Title: GEP4, Phosphatidylglycerophosphatase GEP4, mitochondrial, Saccharomyces cerevisiae

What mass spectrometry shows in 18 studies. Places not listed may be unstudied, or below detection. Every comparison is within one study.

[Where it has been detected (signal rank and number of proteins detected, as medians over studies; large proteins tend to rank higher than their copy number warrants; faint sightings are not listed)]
cultured cells [#2300 of 3800 (14 studies, middle half 2000 to 2600)]

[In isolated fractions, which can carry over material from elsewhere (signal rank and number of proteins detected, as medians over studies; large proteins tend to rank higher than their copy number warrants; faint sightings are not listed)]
cultured cells, mitochondria [#730 of 2800 (3 studies, 530 to 940)]

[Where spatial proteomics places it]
mitochondrion [yeast cells]

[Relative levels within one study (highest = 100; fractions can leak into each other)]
fractions of cultured cells: 3,000 g pellet 100, 1,000 g pellet 75, 6,000 g pellet 32

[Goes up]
ups1Δ vs wild type, in Saccharomyces cerevisiae cells grown in synthetic complete glucose medium: 1.6-fold (n=4)
oleate vs glucose as carbon source, in whole cells of Saccharomyces cerevisiae strain BY4741: 1.6-fold (n=4)
37 °C vs 23 °C in wild type, in mitochondria isolated from Saccharomyces cerevisiae YPH499 cells: 1.8-fold (n=4)

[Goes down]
8 mM DTT (2 h) vs untreated, in whole-cell homogenate of Saccharomyces cerevisiae (strain SSY122) cells grown in SCD medium: 1.5-fold (n=3)